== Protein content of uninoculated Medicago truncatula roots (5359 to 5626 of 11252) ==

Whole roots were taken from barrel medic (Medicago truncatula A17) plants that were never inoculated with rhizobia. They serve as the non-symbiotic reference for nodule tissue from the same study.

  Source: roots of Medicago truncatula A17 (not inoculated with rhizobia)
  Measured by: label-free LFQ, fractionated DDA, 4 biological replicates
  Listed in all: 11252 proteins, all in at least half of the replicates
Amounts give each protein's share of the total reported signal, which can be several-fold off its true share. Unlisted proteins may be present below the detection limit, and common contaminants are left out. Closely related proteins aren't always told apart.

Rank	Id	Protein name	Abundance (ppm)	Detected in
5359	MTR_1g036750	Rpp4C4	23	4/4
5360	25501067	Structural maintenance of chromosomes protein	23	4/4
5361	A0A072UEK1	E3 ubiquitin-protein ligase listerin-like protein	23	4/4
5362	25493272	Copper-transporting ATPase PAA1, putative	23	4/4
5363	25485282	Cysteine-rich receptor-kinase-like protein	23	4/4
5364	11430679	Kinesin-like protein	23	4/4
5365	MTR_4g059530	Telomere recombination domain protein	23	4/4
5366	RDN2	Hydroxyproline O-arabinosyltransferase RDN2	23	4/4
5367	G7KAI7	Phage capsid scaffolding protein (GPO) serine peptidase	23	4/4
5368	25489628	Cytochrome b5-like heme/steroid-binding domain protein	23	4/4
5369	11411252	Peptidyl-prolyl cis-trans isomerase D	23	4/4
5370	11431984	Transmembrane protein, putative	23	4/4
5371	11414140	C3HC4-type RING finger protein	23	4/4
5372	25485757	Importin-like protein	23	4/4
5373	25487434	Multiprotein bridging factor 1b-like protein	23	4/4
5374	11435114	Uncharacterized protein	23	4/4
5375	MTR_5g049240	LAG1 longevity assurance-like protein	23	4/4
5376	G7J4Z9	Beta-galactosidase	23	4/4
5377	G7K336	GTPase-activator protein for Rho-like GTPase family protein	23	4/4
5378	11412894	Plant UBX domain protein	23	4/4
5379	A0A072U5Y3	Disease resistance protein (TIR-NBS-LRR class)	23	4/4
5380	25493499	Cadmium/zinc-transporting ATPase, putative	23	4/4
5381	G7JK96	Putative EF-hand domain pair protein	23	4/4
5382	25482867	BolA family transcriptional regulator	23	4/4
5383	MTR_8g098950	Transducin/WD-like repeat-protein	23	4/4
5384	11437639	Heavy metal P-type ATPase	23	4/4
5385	25487128	Cytochrome P450 family 72 protein	23	4/4
5386	11422088	Uncharacterized protein	23	4/4
5387	25495855	Calcium-dependent lipid-binding (CaLB domain) family protein	23	4/4
5388	MTR_1g029400	Putative LIM-domain binding protein/SEUSS	23	4/4
5389	G7J2N3	Chromosome condensation regulator RCC1 repeat protein	23	4/4
5390	25494997	Gamma-glutamylcyclotransferase family protein	23	4/4
5391	11406279	ADP-ribosylation factor-like protein A1D	23	4/4
5392	25489318	Actin-related protein ARP4	23	4/4
5393	G7K834	Putative transcription regulator SWI/SNF-BAF60b family	23	4/4
5394	11444403	Electron transporter, putative	23	4/4
5395	11432967	Protein YIPF	23	4/4
5396	25479756	Phloem protein	23	4/4
5397	11421212	Triacylglycerol lipase, putative	23	4/4
5398	25492811	Receptor-like kinase	23	4/4
5399	11408827	E3 ubiquitin-protein ligase RGLG2-like protein	23	4/4
5400	11422065	BGGP beta-1-3-galactosyl-O-glycosyl-glycoprotein	23	4/4
5401	25495295	ABC transporter B family protein	23	4/4
5402	11419878	Eukaryotic translation initiation factor 4G-like protein	23	4/4
5403	11418865	50S ribosomal protein L22	23	4/4
5404	11430604	Non-specific lipid-transfer protein	23	4/4
5405	A0A072UIZ8	E3 ubiquitin-protein ligase PRT1-like protein, putative	23	4/4
5406	A0A072TTU0	Auxilin-like protein	23	4/4
5407	11439953	Putative mitochondrial carrier protein	23	4/4
5408	11419453	S-acyltransferase	23	4/4
5409	G7L3B0	Phosphatidylinositolglycan class N protein	23	4/4
5410	A0A072UI87	ARF GTPase activator	23	4/4
5411	25497575	Feronia receptor-like kinase	23	4/4
5412	rps8	Ribosomal protein S8	23	4/4
5413	11415750	Trafficking protein particle complex subunit	23	4/4
5414	11407427	DUF640 family protein	22	4/4
5415	11443425	Glycine cleavage system H protein	22	4/4
5416	11419459	Uncharacterized protein	22	4/4
5417	rps4	30S ribosomal protein S4	22	4/4
5418	25481953	Glycoprotein family protein	22	4/4
5419	MTR_5g028010	MIP18 family plant protein	22	4/4
5420	25501670	GDSL-like lipase/acylhydrolase	22	4/4
5421	A0A072VQE0	Uncharacterized protein	22	4/4
5422	A0A072VQH6	Type 2A phosphatase activator TIP41, putative	22	4/4
5423	A0A072U9A9	Putative SPX domain, major facilitator superfamily	22	4/4
5424	G7LAX7	Transmembrane protein	22	4/4
5425	G7IIZ7	NLI interacting factor-like phosphatase	22	4/4
5426	25488395	Adenylate kinase	22	4/4
5427	25493217	Alpha/beta hydrolase family protein	22	4/4
5428	11441600	Amine oxidase	22	4/4
5429	A0A072UEY4	Putative serine endopeptidase	22	4/4
5430	25497679	Pmr5/Cas1p GDSL/SGNH-like acyl-esterase family protein	22	4/4
5431	25489102	Serine acetyltransferase	22	4/4
5432	11414324	Organic solute transporter ostalpha protein	22	4/4
5433	11443446	BZIP family transcription factor	22	4/4
5434	25488140	C2 domain protein	22	4/4
5435	Q1SKW8	MACPF domain protein	22	4/4
5436	25493464	HXXXD-type acyl-transferase family protein	22	4/4
5437	11444885	CASP-like protein	22	4/4
5438	MTR_1g107375	Glycosyltransferase	22	4/4
5439	11410684	Multidrug resistance protein ABC transporter family protein	22	4/4
5440	G7JUE1	Putative transcription factor WD40-like family	22	4/4
5441	A0A072VN65	Galactose oxidase/kelch repeat protein	22	4/4
5442	A0A072U2H0	Cytochrome P450 94A1	22	4/4
5443	11408587	Patatin	22	4/4
5444	11439308	Mg-protoporphyrin IX chelatase	22	4/4
5445	A2Q5W7	Acyl-CoA thioesterase, putative	22	4/4
5446	11409924	Potassium transporter	22	4/4
5447	25492356	Coiled-coil protein	22	4/4
5448	11414613	Phototropic-responsive NPH3 family protein	22	4/4
5449	11437559	MACPF domain protein	22	4/4
5450	MTR_1g038340	DExH-box splicing factor-binding site protein	22	4/4
5451	11409562	DNA-directed RNA polymerase III subunit RPC5-like protein	22	4/4
5452	11434044	Lipoxygenase	22	4/4
5453	25498292	ER lumen protein-retaining receptor	22	4/4
5454	MTR_4g074480	Anamorsin homolog	22	4/4
5455	G7L3R3	Myb-like transcription factor family protein	22	4/4
5456	11429604	HASTY-like protein	22	4/4
5457	25486617	DUF538 family protein	22	4/4
5458	11419447	Putative transcription factor WRKY family	22	4/4
5459	11426947	Putative small GTPase superfamily, P-loop containing nucleoside triphosphate hydrolase	22	4/4
5460	G7L9K3	Cytochrome P450 family protein	22	4/4
5461	25483919	Glutamate-ammonia ligase-like protein	22	4/4
5462	11441471	ATP-dependent Clp protease regulatory subunit ClpX	22	4/4
5463	MTR_2g097670	Nucleic acid binding NABP	22	4/4
5464	11428029	Leucine-rich repeat, plant specific	22	4/4
5465	11420897	Uncharacterized protein	22	4/4
5466	11411154	Hydroxyproline-rich glycoprotein-like protein	22	4/4
5467	11405919	50S ribosomal protein L9	22	4/4
5468	MTR_4g084130	Putative chaperonin Cpn60/TCP-1 family, groEL-like apical domain, groEL-like equatorial	22	4/4
5469	11417416	Cyclic nucleotide-gated ion channel-like protein	22	4/4
5470	11410802	Vacuolar protein sorting protein, putative	22	4/4
5471	A0A072UIS3	Ferrochelatase	22	4/4
5472	MTR_3g118360	Probable alanine--tRNA ligase, chloroplastic	22	4/4
5473	11446047	Adenosylmethionine-8-amino-7-oxononanoate transaminase	22	4/4
5474	11434267	ATP synthase regulation protein NCA2	22	4/4
5475	A0A072VD11	Hydroxyacylglutathione hydrolase	22	4/4
5476	11420754	Tyrosine phosphatase	22	4/4
5477	11409052	Plant invertase/pectin methylesterase inhibitor	22	4/4
5478	25502320	Methyltransferase	22	4/4
5479	25487405	Root cap/late embryogenesis-like protein	22	4/4
5480	G7J234	LRR and NB-ARC domain disease resistance protein	22	4/4
5481	25494096	Pumilio-like protein	22	4/4
5482	A0A072VCZ9	Bark storage-like protein	22	4/4
5483	25487697	Nuclear cap-binding protein subunit 2	22	4/4
5484	25493819	GDSL-like lipase/acylhydrolase	22	4/4
5485	11432933	BZIP transcription factor	22	4/4
5486	25493283	Putative NAD(P)-binding domain-containing protein	22	4/4
5487	A0A072URQ0	Glycerophosphoryl diester phosphodiesterase family protein	22	4/4
5488	G7L934	Phosphoinositide phosphatase SAC4	22	4/4
5489	G7JB78	Nuclear pore complex-like protein	22	4/4
5490	A0A072VDU0	Peroxidase	22	4/4
5491	A0A072UYN9	Tyrosine kinase family protein	22	4/4
5492	MTR_4g098530	Plant intracellular ras group-related LRR protein	22	4/4
5493	25484923	Microtubule organization protein	22	4/4
5494	A0A072U2V9	Kinase 1B	22	4/4
5495	A0A072USY8	LRR receptor-like kinase	22	4/4
5496	25484508	Peroxidase	22	4/4
5497	G7J5Z3	Outer envelope pore protein	22	4/4
5498	25499834	Allene oxide cyclase	22	4/4
5499	11412573	Aberrant root formation protein	22	4/4
5500	G7J3M1	SAC3/GANP/Nin1/mts3/eIF-3 p25 family protein	22	4/4
5501	11417003	Putative signal peptidase I	22	4/4
5502	25484404	Actin-related protein ARP4	22	4/4
5503	11411504	Putative EF-hand domain pair protein	22	4/4
5504	G7J356	Growth regulator-like protein	22	4/4
5505	MTR_3g033110	NB-ARC domain disease resistance protein, putative	22	4/4
5506	G7LFG6	Cellulose synthase	22	4/4
5507	25488002	Ubiquitin receptor RAD23	22	4/4
5508	G7ISQ0	Histidine phosphatase family (Branch 1) protein	22	4/4
5509	11428338	U4/U6 small nuclear Prp3-like ribonucleoprotein	22	4/4
5510	25498021	Monodehydroascorbate reductase	22	4/4
5511	11446703	Ubiquinone biosynthesis monooxygenase COQ6, mitochondrial	22	4/4
5512	25498431	LRR receptor-like kinase	22	4/4
5513	25489516	Transmembrane protein, putative	22	4/4
5514	A0A072U522	Cathepsin B-like cysteine protease	22	4/4
5515	11426741	Putative transcription factor WD40-like family	22	4/4
5516	11422779	Mediator of RNA polymerase II transcription subunit 32	22	4/4
5517	A0A072U914	Galactose-1-phosphate uridylyltransferase	22	4/4
5518	25483547	Protein-lysine N-methyltransferase MTR_1g054315	22	4/4
5519	A0A072UR38	UPF0451 C17orf61-like protein	22	4/4
5520	A0A072V0X9	Ubiquitin-associated/TS-N domain protein, putative	22	4/4
5521	25488602	DCD (Development and cell death) domain protein	22	4/4
5522	11421362	F-actin-capping protein subunit alpha	22	4/4
5523	25483638	TPX2 (Targeting protein for Xklp2) family protein	22	4/4
5524	11445937	Putative transcription factor WRKY family	22	4/4
5525	25484382	Thionin-like protein	22	4/4
5526	A0A072UMW5	Proteasome assembly chaperone 2	22	4/4
5527	MTR_1g112130	Beta-tubulin folding cofactor D	22	4/4
5528	11414291	Putative orotate phosphoribosyltransferase, Orotidine-5-phosphate decarboxylase	22	4/4
5529	MTR_7g013770	Exocyst subunit Exo70 family protein	22	4/4
5530	25482365	Polypyrimidine tract-binding-like protein	22	4/4
5531	11429359	ABC-type transport system protein	22	4/4
5532	A0A072UVU8	Myb/SANT-like DNA-binding domain protein	22	4/4
5533	A0A072VNG3	Protoporphyrinogen oxidase	22	4/4
5534	A0A072UKL1	Putative transcription factor bHLH family	22	4/4
5535	11418875	Cryptochrome 2B apoprotein	22	4/4
5536	MTR_4g111810	WD repeat-containing protein 55	22	4/4
5537	25485023	F-actin-capping protein subunit beta	22	4/4
5538	G7IUG9	Glyoxylate/succinic semialdehyde reductase	22	4/4
5539	25480526	Uncharacterized protein	22	4/4
5540	A0A072V0H6	Methylesterase	22	4/4
5541	11406364	Cwf15/cwc15 cell cycle control protein	22	4/4
5542	11410348	GDSL-like lipase/acylhydrolase	22	4/4
5543	25494321	Nudix hydrolase superfamily protein	22	4/4
5544	G7ICM9	Basic helix loop helix protein BHLH4	22	4/4
5545	A0A072VDP4	Haloacid dehalogenase-like hydrolase	22	4/4
5546	25490343	Histone deacetylase	22	4/4
5547	11409743	Arginyl-tRNA--protein transferase	22	4/4
5548	MTR_3g091040	DnaJ heat shock amino-terminal domain protein	22	4/4
5549	A0A072VFK5	LysM receptor kinase K1B	22	4/4
5550	A0A072V126	GATA transcription factor	22	4/4
5551	MTR_7g081190	MADF; Homeodomain-like	22	4/4
5552	25492643	RBR-type E3 ubiquitin transferase	22	4/4
5553	11434998	1-aminocyclopropane-1-carboxylate oxidase-like protein	22	4/4
5554	11418356	Histone deacetylation protein Rxt3	21	4/4
5555	RR1	Response regulator 1	21	4/4
5556	11426765	Phospholipase D	21	4/4
5557	25499016	Cytoplasmic tRNA 2-thiolation protein 2	21	4/4
5558	11419731	WD domain, G-beta repeat protein	21	4/4
5559	A0A072VRA5	Carbon-nitrogen family hydrolase	21	4/4
5560	11445083	NAP1	21	4/4
5561	25487573	Photosystem II biogenesis protein	21	4/4
5562	11438753	Plant intracellular ras-group-related LRR protein	21	4/4
5563	MTR_2g083390	UDP-glucosyltransferase family protein	21	4/4
5564	11423591	Putative K domain-containing protein	21	4/4
5565	11412700	Non-specific serine/threonine protein kinase	21	4/4
5566	11413908	p-loop nucleoside triphosphate hydrolase superfamily protein	21	4/4
5567	11410133	Putative XAP5 protein	21	4/4
5568	25481973	Putative aminoacyltransferase, E1 ubiquitin-activating enzyme	21	4/4
5569	11428642	NLI interacting factor-like phosphatase	21	4/4
5570	11407931	Amino-terminal region of chorein, A TM vesicle-mediated sorter	21	4/4
5571	25499355	Putative ribosomal protein S6	21	4/4
5572	G7JC19	Urease	21	4/4
5573	11405510	Phosphoinositide phospholipase C	21	4/4
5574	G7KIL3	Cytochrome C oxidase copper chaperone	21	4/4
5575	25487909	Putative PUA-like domain-containing protein	21	3/4
5576	25483260	Exocyst complex component	21	4/4
5577	25493044	ATP synthase F1 complex assembly factor	21	4/4
5578	G7K2Y5	Putative transferase	21	4/4
5579	11440414	WRKY family transcription factor	21	4/4
5580	MTR_8g099240	Cysteine alpha-hairpin motif superfamily	21	4/4
5581	11443089	Acyl-CoA N-acyltransferase (NAT) family protein	21	4/4
5582	MTR_5g087390	Indole-3-acetaldehyde oxidase	21	4/4
5583	11414125	MAP kinase kinase kinase-like protein	21	4/4
5584	25500918	GDSL-like lipase/acylhydrolase	21	4/4
5585	G7KJ72	Putative vacuolar protein sorting-associated protein Ist1	21	4/4
5586	G7K4T7	BTB/POZ domain plant protein	21	4/4
5587	25485147	NADPH-dependent diflavin oxidoreductase 1	21	4/4
5588	A0A072TUJ6	RNA 3-terminal phosphate cyclase-like protein, putative	21	4/4
5589	11406747	Phosphoglycerate mutase	21	4/4
5590	A0A072U502	Putative transcription factor C3H family	21	4/4
5591	11424965	Lipoxygenase	21	4/4
5592	11422835	2OG-Fe(II) oxygenase family oxidoreductase	21	4/4
5593	G7L1R0	Interactor of constitutive active ROPs-like protein	21	4/4
5594	25499756	Exportin-T	21	4/4
5595	25488951	Putative nucleolar pre-ribosomal-associated protein	21	4/4
5596	A0A072TNM1	3-methyl-2-oxobutanoate hydroxymethyltransferase	21	4/4
5597	G7KSM2	DNA helicase INO80-like protein	21	4/4
5598	11432035	DEAD-box ATP-dependent RNA helicase-like protein	21	4/4
5599	A0A072UAU6	tRNA (adenine(58)-N(1))-methyltransferase	21	4/4
5600	MTR_1g088630	Glycoside hydrolase family 1 protein	21	4/4
5601	25485251	Chaperone DnaJ domain protein	21	4/4
5602	25501902	LRR receptor-like kinase	21	4/4
5603	25482441	Receptor-like kinase plant-like protein, putative	21	4/4
5604	11428720	Cytochrome P450 family protein	21	4/4
5605	25487662	Glycoside hydrolase family 5 protein	21	4/4
5606	25489533	E3 ubiquitin-protein ligase RGLG2-like protein	21	4/4
5607	11409138	Peroxisomal targeting signal 1 receptor	21	4/4
5608	11432500	tRNA (guanine-N(7)-)-methyltransferase	21	4/4
5609	11435245	THO1-MOS11 C-terminal domain-containing protein	21	4/4
5610	G7J7H7	Putative nucleotide-binding alpha-beta plait domain-containing protein	21	4/4
5611	11420023	PAS domain tyrosine kinase family protein	21	4/4
5612	25491811	Transmembrane protein, putative	21	4/4
5613	25490766	Putative RNA helicase	21	4/4
5614	G7J458	Hexosyltransferase	21	4/4
5615	11419613	DNA-repair protein XRCC4, putative	21	4/4
5616	11436150	CASP-like protein	21	4/4
5617	11429016	Hexosyltransferase	21	4/4
5618	MTR_4g065610	Cytochrome C-type biogenesis protein CcmE	21	4/4
5619	11443683	Transmembrane protein, putative	21	4/4
5620	G7L6S9	Putative P-loop containing nucleoside triphosphate hydrolase	21	4/4
5621	G7L246	Membrane-anchored ubiquitin-fold protein	21	4/4
5622	25497891	GDSL-like lipase/acylhydrolase	21	4/4
5623	G7JZ34	Ureide permease-like protein	21	4/4
5624	11417542	Putative UAA transporter	21	4/4
5625	G7K7R3	Tyrosine kinase family protein	21	4/4
5626	11429331	Transmembrane protein, putative	21	4/4